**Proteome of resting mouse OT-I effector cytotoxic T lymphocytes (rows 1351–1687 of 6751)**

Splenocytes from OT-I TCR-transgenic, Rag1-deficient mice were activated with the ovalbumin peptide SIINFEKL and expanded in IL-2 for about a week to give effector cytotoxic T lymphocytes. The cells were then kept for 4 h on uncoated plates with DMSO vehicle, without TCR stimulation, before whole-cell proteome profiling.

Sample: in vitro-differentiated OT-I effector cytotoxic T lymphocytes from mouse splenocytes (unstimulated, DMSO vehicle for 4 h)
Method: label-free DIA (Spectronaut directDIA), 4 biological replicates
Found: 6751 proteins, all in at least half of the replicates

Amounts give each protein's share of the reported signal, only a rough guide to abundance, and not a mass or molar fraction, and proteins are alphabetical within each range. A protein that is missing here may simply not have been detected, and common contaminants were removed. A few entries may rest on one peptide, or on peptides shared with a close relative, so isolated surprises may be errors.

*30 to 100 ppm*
gene	protein_name
A0A087WRT4	FAT atypical cadherin 1
A2AJ72	Far upstream element (FUSE)-binding protein 3
Abracl	Costars family protein ABRACL
Acad9	Complex I assembly factor ACAD9, mitochondrial
Acadm	Medium-chain specific acyl-CoA dehydrogenase, mitochondrial
Acadvl	Very long-chain specific acyl-CoA dehydrogenase, mitochondrial
Acp1	Low molecular weight phosphotyrosine protein phosphatase
Actl6a	Actin-like protein 6A
Adrm1	Proteasomal ubiquitin receptor ADRM1
Agl	Amylo-1,6-glucosidase, 4-alpha-glucanotransferase
Ago2	Protein argonaute-2
Ahcyl2	Putative adenosylhomocysteinase 3
Ak4	Adenylate kinase 4, mitochondrial
Aldh16a1	Aldehyde dehydrogenase family 16 member A1
Ap1g1	AP-1 complex subunit gamma-1
Apeh	Acylamino-acid-releasing enzyme
Appl1	DCC-interacting protein 13-alpha
Aqr	RNA helicase aquarius
Arrb2	Beta-arrestin-2
Ascc3	Activating signal cointegrator 1 complex subunit 3
Atp13a1	Endoplasmic reticulum transmembrane helix translocase
Aurkb	Aurora kinase B
B4galnt1	Beta-1,4 N-acetylgalactosaminyltransferase 1
Baz1a	Bromodomain adjacent to zinc finger domain protein 1A
Bcl2	Apoptosis regulator Bcl-2
Bin1	Myc box-dependent-interacting protein 1
Brd4	Bromodomain-containing protein 4
Brix1	Ribosome biogenesis protein BRX1 homolog
Bysl	Bystin
Bzw2	eIF5-mimic protein 1
Cab39	Calcium-binding protein 39
Camk4	Calcium/calmodulin-dependent protein kinase type IV
Cc2d1b	Coiled-coil and C2 domain-containing protein 1B
Ccdc47	PAT complex subunit CCDC47
Cd2	T-cell surface antigen CD2
Cd44	CD44 antigen
Cd47	Leukocyte surface antigen CD47
Cd8b	T-cell surface glycoprotein CD8 beta chain
Cdk11b	Cyclin-dependent kinase 11B
Cdk2	Cyclin-dependent kinase 2
Cebpz	CCAAT/enhancer-binding protein zeta
Chchd3	MICOS complex subunit Mic19
Chordc1	Cysteine and histidine-rich domain-containing protein 1
Cisd1	CDGSH iron-sulfur domain-containing protein 1
Ckb	Creatine kinase B-type
Cluh	Clustered mitochondria protein homolog
Cmtr1	Cap-specific mRNA (nucleoside-2'-O-)-methyltransferase 1
Cnpy2	Protein canopy homolog 2
Colgalt1	Procollagen galactosyltransferase 1
Copg2	Coatomer subunit gamma-2
Cops2	COP9 signalosome complex subunit 2
Cops3	COP9 signalosome complex subunit 3
Cops5	COP9 signalosome complex subunit 5
Cops6	COP9 signalosome complex subunit 6
Cpsf1	Cleavage and polyadenylation specificity factor subunit 1
Cpsf3	Cleavage and polyadenylation specificity factor subunit 3
Cstb	Cystatin-B
Ctnna1	Catenin alpha-1
Ctps2	CTP synthase 2
Ctsb	Cathepsin B
Ctsz	Cathepsin Z
Cul2	Cullin-2
Cul3	Cullin-3
Cul4b	Cullin-4B
Dad1	Dolichyl-diphosphooligosaccharide--protein glycosyltransferase subunit DAD1
Dhx37	DEAH (Asp-Glu-Ala-His) box polypeptide 37
Dnajb1	DnaJ homolog subfamily B member 1
Dnajb6	DnaJ homolog subfamily B member 6
Dnajc13	DnaJ heat shock protein family (Hsp40) member C13
Dnttip2	Deoxynucleotidyltransferase terminal-interacting protein 2
Dock11	Dedicator of cytokinesis protein 11
Dync1i2	Cytoplasmic dynein 1 intermediate chain 2
Ebna1bp2	Probable rRNA-processing protein EBP2
Ebp	3-beta-hydroxysteroid-Delta(8),Delta(7)-isomerase
Eci1	Enoyl-CoA delta isomerase 1, mitochondrial
Eea1	Early endosome antigen 1
Eif1	Eukaryotic translation initiation factor 1
Eif2b4	Translation initiation factor eIF2B subunit delta
Eif3k	Eukaryotic translation initiation factor 3 subunit K
Eif4g3	Eukaryotic translation initiation factor 4 gamma 3
Elac2	Zinc phosphodiesterase ELAC protein 2
Eloc	Elongin-C
Emc1	ER membrane protein complex subunit 1
Emd	Emerin
Emg1	Ribosomal RNA small subunit methyltransferase NEP1
Enkd1	Enkurin domain-containing protein 1
Esyt2	Extended synaptotagmin-2
Fdxr	NADPH:adrenodoxin oxidoreductase, mitochondrial
Fhod1	FH1/FH2 domain-containing protein 1
Fkbp8	Peptidyl-prolyl cis-trans isomerase FKBP8
Foxk1	Forkhead box protein K1
Frg1	Protein FRG1
Fth1	Ferritin heavy chain
G3bp2	Ras GTPase-activating protein-binding protein 2
Gak	Cyclin-G-associated kinase
Galnt1	Polypeptide N-acetylgalactosaminyltransferase 1
Gapvd1	GTPase-activating protein and VPS9 domain-containing protein 1
Gatad2b	Transcriptional repressor p66-beta
Gbp6	Guanylate-binding protein 6
Gfus	GDP-L-fucose synthase
Gimap9	GTPase IMAP family member 9
Glg1	Golgi apparatus protein 1
Gmds	GDP-mannose 4,6 dehydratase
Gmfb	Glia maturation factor beta
Gnai3	Guanine nucleotide-binding protein G(i) subunit alpha-3
Gps1	COP9 signalosome complex subunit 1
Gpx4	Phospholipid hydroperoxide glutathione peroxidase GPX4
Grpel1	GrpE protein homolog 1, mitochondrial
Gstp2	Glutathione S-transferase P 2
Gusb	Beta-glucuronidase
Gzme	Granzyme E
H1-0	Histone H1.0
Hadh	Hydroxyacyl-coenzyme A dehydrogenase, mitochondrial
Hat1	Histone acetyltransferase type B catalytic subunit
Hectd1	E3 ubiquitin-protein ligase HECTD1
Hells	Lymphocyte-specific helicase
Hmbs	Porphobilinogen deaminase
Hmgn2	Non-histone chromosomal protein HMG-17
Hmox2	Heme oxygenase 2
Hnrnph2	Heterogeneous nuclear ribonucleoprotein H2
Hpf1	Histone PARylation factor 1
Hspa4l	Heat shock 70 kDa protein 4L
Hspbp1	Hsp70-binding protein 1
Ifitm1	Interferon-induced transmembrane protein 1
Ifitm3	Interferon-induced transmembrane protein 3
Ik	Protein Red
Ikzf1	DNA-binding protein Ikaros
Ilk	Scaffold protein ILK
Incenp	Inner centromere protein
Inf2	Inverted formin-2
Inpp5b	Type II inositol 1,4,5-trisphosphate 5-phosphatase
Ipo9	Importin-9
Irgm1	Immunity-related GTPase family M protein 1
Isg20	Interferon-stimulated gene 20 kDa protein
Ist1	IST1 homolog
Itsn2	Intersectin-2
Jund	Transcription factor JunD
Kbtbd11	Kelch repeat and BTB domain-containing protein 11
Kif2a	Kinesin-like protein KIF2A
Kif4	Chromosome-associated kinesin KIF4
Larp7	La-related protein 7
Lrba	Lipopolysaccharide-responsive and beige-like anchor protein
Lsm2	U6 snRNA-associated Sm-like protein LSm2
Lsm6	U6 snRNA-associated Sm-like protein LSm6
Ltv1	Protein LTV1 homolog
Lyar	Cell growth-regulating nucleolar protein
Lypla2	Acyl-protein thioesterase 2
Mad2l1	Mitotic spindle assembly checkpoint protein MAD2A
Malt1	Mucosa-associated lymphoid tissue lymphoma translocation protein 1 homolog
Mapk3	Mitogen-activated protein kinase 3
Mat2b	Methionine adenosyltransferase 2 subunit beta
Mbd2	Methyl-CpG-binding domain protein 2
Mcmbp	Mini-chromosome maintenance complex-binding protein
Mrpl11	Large ribosomal subunit protein uL11m
Mrpl12	Large ribosomal subunit protein bL12m
Mt2	Metallothionein-2
Mta1	Metastasis-associated protein MTA1
Mthfd2	Bifunctional methylenetetrahydrofolate dehydrogenase/cyclohydrolase, mitochondrial
Mvd	Diphosphomevalonate decarboxylase
Mycbp2	E3 ubiquitin-protein ligase MYCBP2
Myo1e	Unconventional myosin-Ie
Myo1f	Unconventional myosin-If
Naa16	N-alpha-acetyltransferase 16, NatA auxiliary subunit
Naa25	N-alpha-acetyltransferase 25, NatB auxiliary subunit
Ncapg2	Condensin-2 complex subunit G2
Ncstn	Nicastrin
Ndufs2	NADH dehydrogenase [ubiquinone] iron-sulfur protein 2, mitochondrial
Nhp2	H/ACA ribonucleoprotein complex subunit 2
Nifk	MKI67 FHA domain-interacting nucleolar phosphoprotein
Nop14	Nucleolar protein 14
Nub1	NEDD8 ultimate buster 1
Nup50	Nuclear pore complex protein Nup50
Nup54	Nuclear pore complex protein Nup54
Nup88	Nuclear pore complex protein Nup88
Oga	Protein O-GlcNAcase
Ogfr	Opioid growth factor receptor
Orc3	Origin recognition complex subunit 3
Pacsin2	Protein kinase C and casein kinase substrate in neurons protein 2
Paxbp1	PAX3- and PAX7-binding protein 1
Pbdc1	Protein PBDC1
Pbrm1	Protein polybromo-1
Pcca	Propionyl-CoA carboxylase alpha chain, mitochondrial
Pcnp	PEST proteolytic signal-containing nuclear protein
Pcnt	Pericentrin
Pdap1	28 kDa heat- and acid-stable phosphoprotein
Pdcd10	Programmed cell death protein 10
Pdcl3	Phosducin-like protein 3
Pdk3	[Pyruvate dehydrogenase (acetyl-transferring)] kinase isozyme 3, mitochondrial
Pfdn1	Prefoldin subunit 1
Pgm2	Phosphopentomutase
Pgrmc1	Membrane-associated progesterone receptor component 1
Pgrmc2	Membrane-associated progesterone receptor component 2
Pigs	GPI-anchor transamidase component PIGS
Pik3ap1	Phosphoinositide 3-kinase adapter protein 1
Pik3cd	Phosphatidylinositol 4,5-bisphosphate 3-kinase catalytic subunit delta isoform
Pik3r1	Phosphatidylinositol 3-kinase regulatory subunit alpha
Pitpnb	Phosphatidylinositol transfer protein beta isoform
Plcg1	1-phosphatidylinositol 4,5-bisphosphate phosphodiesterase gamma-1
Plcg2	1-phosphatidylinositol 4,5-bisphosphate phosphodiesterase gamma-2
Plod2	Procollagen-lysine,2-oxoglutarate 5-dioxygenase 2
Pmm2	Phosphomannomutase 2
Pmpca	Mitochondrial-processing peptidase subunit alpha
Pnn	Pinin
Pold2	DNA polymerase delta subunit 2
Poldip3	Polymerase delta-interacting protein 3
Polr1a	DNA-directed RNA polymerase I subunit RPA1
Polr2e	DNA-directed RNA polymerases I, II, and III subunit RPABC1
Ppih	Peptidyl-prolyl cis-trans isomerase H
Ppil1	Peptidyl-prolyl cis-trans isomerase-like 1
Ppm1a	Protein phosphatase 1A
Ppp1r12a	Protein phosphatase 1 regulatory subunit 12A
Ppp2r2a	Serine/threonine-protein phosphatase 2A 55 kDa regulatory subunit B alpha isoform
Ppp5c	Serine/threonine-protein phosphatase 5
Ppp6c	Serine/threonine-protein phosphatase 6 catalytic subunit
Prpf3	U4/U6 small nuclear ribonucleoprotein Prp3
Prpf4	U4/U6 small nuclear ribonucleoprotein Prp4
Prrc2a	Protein PRRC2A
Psmb6	Proteasome subunit beta type-6
Psmb7	Proteasome subunit beta type-7
Psmb9	Proteasome subunit beta type-9
Psmd9	26S proteasome non-ATPase regulatory subunit 9
Psmg1	Proteasome assembly chaperone 1
Pstpip1	Proline-serine-threonine phosphatase-interacting protein 1
Pura	Transcriptional activator protein Pur-alpha
Purb	Transcriptional regulator protein Pur-beta
Pus7	Pseudouridylate synthase 7 homolog
Pwp2	Periodic tryptophan protein 2 homolog
Pycr2	Pyrroline-5-carboxylate reductase 2
Rab18	Ras-related protein Rab-18
Rab1b	Ras-related protein Rab-1B
Rab21	Ras-related protein Rab-21
Rad21	Double-strand-break repair protein rad21 homolog
Ranbp3	Ran-binding protein 3
Rap1b	Ras-related protein Rap-1b
Rbm12	RNA-binding protein 12
Rbm17	Splicing factor 45
Rcl1	RNA 3'-terminal phosphate cyclase-like protein
Rela	Transcription factor p65
Retreg2	Reticulophagy regulator 2
Rexo2	Oligoribonuclease, mitochondrial
Rfc1	Replication factor C subunit 1
Rnf40	E3 ubiquitin-protein ligase BRE1B
Rnmt	mRNA cap guanine-N(7) methyltransferase
Rpia	Ribose-5-phosphate isomerase
Rps6ka1	Ribosomal protein S6 kinase alpha-1
Rrp9	U3 small nucleolar RNA-interacting protein 2
Rtn3	Reticulon-3
Runx2	Runt-related transcription factor 2
Sap18	Histone deacetylase complex subunit SAP18
Sart1	U4/U6.U5 tri-snRNP-associated protein 1
Scfd1	Sec1 family domain-containing protein 1
Scin	Scinderin
Sec22b	Vesicle-trafficking protein SEC22b
Sec23ip	SEC23-interacting protein
Sec61g	Protein transport protein Sec61 subunit gamma
Sec63	Translocation protein SEC63 homolog
Sema4d	Semaphorin-4D
Serpine2	Glia-derived nexin
Sin3a	Paired amphipathic helix protein Sin3a
Skic2	Superkiller complex protein 2
Skic8	Superkiller complex protein 8
Slc25a1	Tricarboxylate transport protein, mitochondrial
Slc25a13	Electrogenic aspartate/glutamate antiporter SLC25A13, mitochondrial
Slc25a24	Mitochondrial adenyl nucleotide antiporter SLC25A24
Slc2a1	Solute carrier family 2, facilitated glucose transporter member 1
Slc44a2	Choline transporter-like protein 2
Slc7a1	High affinity cationic amino acid transporter 1
Slc7a5	Large neutral amino acids transporter small subunit 1
Slk	STE20-like serine/threonine-protein kinase
Smarcb1	SWI/SNF-related matrix-associated actin-dependent regulator of chromatin subfamily B member 1
Smarcc2	SWI/SNF complex subunit SMARCC2
Smarcd2	SWI/SNF-related matrix-associated actin-dependent regulator of chromatin subfamily D member 2
Snrpb2	U2 small nuclear ribonucleoprotein B''
Snx5	Sorting nexin-5
Spcs3	Signal peptidase complex subunit 3
Sqstm1	Sequestosome-1
Srpk1	SRSF protein kinase 1
Srpra	Signal recognition particle receptor subunit alpha
Srprb	Signal recognition particle receptor subunit beta
Srsf10	Serine/arginine-rich splicing factor 10
Stag2	Cohesin subunit SA-2
Stk26	Serine/threonine-protein kinase 26
Stk3	Serine/threonine-protein kinase 3
Tax1bp1	Tax1-binding protein 1 homolog
Tbc1d15	TBC1 domain family member 15
Tbca	Tubulin-specific chaperone A
Tbcb	Tubulin-folding cofactor B
Tbcd	Tubulin-specific chaperone D
Tex10	Testis-expressed protein 10
Thoc1	THO complex subunit 1
Thoc2	THO complex subunit 2
Thumpd1	THUMP domain-containing protein 1
Timm13	Mitochondrial import inner membrane translocase subunit Tim13
Timm44	Mitochondrial import inner membrane translocase subunit TIM44
Tm9sf2	Transmembrane 9 superfamily member 2
Tm9sf3	Transmembrane 9 superfamily member 3
Tm9sf4	Transmembrane 9 superfamily member 4
Tmem109	Voltage-gated monoatomic cation channel TMEM109
Tmem33	Transmembrane protein 33
Tmem43	Transmembrane protein 43
Tmx1	Thioredoxin-related transmembrane protein 1
Tmx3	Protein disulfide-isomerase TMX3
Tnfrsf9	Tumor necrosis factor receptor superfamily member 9
Topbp1	DNA topoisomerase 2-binding protein 1
Tp53bp1	TP53-binding protein 1
Tpd52l2	Tumor protein D54
Trim25	E3 ubiquitin/ISG15 ligase TRIM25
Trip12	E3 ubiquitin-protein ligase TRIP12
Trip13	Pachytene checkpoint protein 2 homolog
Trmt2a	tRNA (uracil-5-)-methyltransferase homolog A
Trnt1	CCA tRNA nucleotidyltransferase 1, mitochondrial
Trpv2	Transient receptor potential cation channel subfamily V member 2
Trrap	Transformation/transcription domain-associated protein
Tsfm	Elongation factor Ts, mitochondrial
Tsr1	Pre-rRNA-processing protein TSR1 homolog
Txlna	Alpha-taxilin
Txndc5	Thioredoxin domain-containing protein 5
Ubash3a	Ubiquitin-associated and SH3 domain-containing protein A
Ube2o	(E3-independent) E2 ubiquitin-conjugating enzyme UBE2O
Ube3a	Ubiquitin-protein ligase E3A
Uchl3	Ubiquitin carboxyl-terminal hydrolase isozyme L3
Ufd1	Ubiquitin recognition factor in ER-associated degradation protein 1
Uqcrfs1	Cytochrome b-c1 complex subunit Rieske, mitochondrial
Usp15	Ubiquitin carboxyl-terminal hydrolase 15
Usp4	Ubiquitin carboxyl-terminal hydrolase 4
Utp15	U3 small nucleolar RNA-associated protein 15 homolog
Utp18	U3 small nucleolar RNA-associated protein 18 homolog
Vbp1	Prefoldin subunit 3
Wasf2	Actin-binding protein WASF2
Wdr5	WD repeat-containing protein 5
Xpo7	Exportin-7
Xpot	Exportin-T
Xrcc5	X-ray repair cross-complementing protein 5
Zc3h11a	Zinc finger CCCH domain-containing protein 11A
Znf207	BUB3-interacting and GLEBS motif-containing protein ZNF207
Zpr1	Zinc finger protein ZPR1
Zyx	Zyxin